Title: Negative-ion lipid profile of young male C57BL/6J mouse cerebral cortex (1 to 227 of 455)

Cerebral cortex from 8-week-old male C57BL/6J mice was homogenised in isopropanol and analysed by reversed-phase LC-MS in negative ion mode. This mode detects acidic and ethanolamine phospholipids (PS, PI, PE, PG, PA, cardiolipin), glycosphingolipids such as sulfatides, hexosylceramides and gangliosides, ceramides and free fatty acids.

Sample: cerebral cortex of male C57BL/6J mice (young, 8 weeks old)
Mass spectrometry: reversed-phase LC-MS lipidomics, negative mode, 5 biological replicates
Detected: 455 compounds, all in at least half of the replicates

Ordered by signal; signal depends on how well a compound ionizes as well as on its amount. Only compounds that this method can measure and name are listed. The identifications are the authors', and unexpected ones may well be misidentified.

PS 36:1; PI 38:4; PS 40:4; SHexCer 22:1; SHexCer 24:2; GD1 18:0; SHexCer 24:1; PE 38:6; PE O-38:7; PE 40:6; PS 40:6; PI 36:1; PE O-40:7; GT1 18:0; PS 40:5; PE 38:4; HexCer with a 24:1 acyl chain; PI 38:5; PI 36:4; PE 40:7; PG 38:4; SHexCer 18:0; PE O-40:8; GD1 18:1; PA 38:4; PE 38:5.
PE O-36:2; PE O-38:5; PE O-40:5; PG 36:1; PS 38:3; PE O-36:5; PI 38:3; PE O-38:2; PE O-36:3; PE 36:4; PS 38:0; GD1 20:0; PE O-34:2; PE 40:4; PS 38:2; PS 42:5; PS 38:4; PS 40:0; HexCer with a 24:0 acyl chain; SHexCer 20:0; SHexCer 18:1; PS 40:3; PE O-38:3; SHexCer 16:0; PS 38:1; PA 36:1.
GM1 18:0; PE 36:1; PI 38:6; PG 34:1; PE 34:1; PG 40:7; PG 34:0; GT1 18:1; HexCer 24:1;O; PE 44:10; PE O-38:6; PE 36:2; SHexCer 23:1; PE O-40:6; PG 36:4; PS 42:3; FA 20:4; GT1 20:0; PS 38:6; HexCer 24:0;O; PE 44:12; PS 40:7; PE O-40:3; CL 76:10; PE 42:10; CL 74:8.
PE 40:8; PA 36:2; PS 36:0; Cer with a 18:0 acyl chain; PS 44:0; FA 18:0; PS 42:6; SHexCer 22:0; GD1 20:1; PI 40:6; CL 76:11; PE O-38:4; GD1 16:0; PG 42:10; LPE 18:0; LPE 22:6; PS 40:1; PI 34:2; PS 44:5; GM1 18:1; PI 40:5; CL 72:7; PE 36:3; PE 34:2; PA 34:1; CL 74:10.
PE O-40:2; PI 36:5; CL 72:6; FA 18:1; Cer with a 24:1 acyl chain; PS 38:5; PI 40:8; PE O-42:7; CL 76:12; GQ1 18:0; PS 42:9; PE 38:1; HexCer with a 23:0 acyl chain; HexCer with a 25:1 acyl chain; GD3 18:0; FA 16:0; PS 42:10; HexCer 22:0;O; PS 42:4; PS 42:0; CL 70:4; PE O-40:4; PG 40:8; PG 38:6; PE O-34:3; PE 38:2.
PE 44:11; HexCer with a 22:0 acyl chain; PG 42:9; CL 72:8; PE O-36:4; PS 42:1; PS 42:7; PG 36:3; PA 40:6; PE 39:6; PS 44:6; LPE 20:4; PS 42:2; PI 36:2; FA 22:6; LPE 18:1; LPE O-18:1; PE 42:8; PA 36:4; PE 36:5; HexCer with a 26:1 acyl chain; PS 36:4; SHexCer 24:3; Cer with a 18:1 acyl chain; PE 38:7; PE 38:3.
LPE 16:0; MLCL 54:6; PE 42:9; GT1 20:1; PE O-39:7; PE O-40:9; HexCer with a 24:2 acyl chain; PS 44:1; PG 38:2; PI 36:3; PE 32:1; PG 38:5; MLCL 58:10; CL 72:5; PS 40:2; Cer with a 20:0 acyl chain; LPI 20:4; GT1 16:0; LPE O-18:2; PS 44:7; CL 70:5; PE O-35:2; LPS 22:6; PE O-37:2; PG 36:5; HexCer 26:1;O.
PE 40:2; PE 42:4; GM1 16:0; GD1 19:0; HexCer with a 23:1 acyl chain; HexCer 25:1;O; PS 44:3; MLCL 56:8; LPE 22:4; CL 76:9; HexCer with a 25:0 acyl chain; GD1 17:0; MLCL 58:9; SHexCer 24:0; LPI 18:0; LPS 18:0; CL 70:7; PE 40:5; PG 34:2; PE O-38:8; PE O-36:6; LPG 22:6; PE O-39:5; GD1 22:1; PE 40:1; PS 36:2.
SHexCer 23:2; PS 34:2; LPE O-16:1; PG 44:11; Cholesterol sulfate; PS 34:0; PG 42:11; PS 40:8; HexCer with a 18:0 acyl chain; Cer with a 23:1 acyl chain; PE O-39:2; HexCer 25:0;O; LPG 18:1; PE 42:5; PA 34:2; PE 42:6; SHexCer 21:0; PE 37:4; MLCL 56:9.

PS 36:1, most likely the stearoyl-oleoyl species that is abundant in neurons, leads the list, followed by PI 38:4. Myelin glycolipids (sulfatides and hexosylceramides with long chains such as 24:1) and brain gangliosides (GD1 and GT1 with an 18:0 chain) rank highly. Ether-linked PE species such as PE O-38:7 and PE O-40:7, which are typical of the brain's abundant plasmalogens, are also prominent.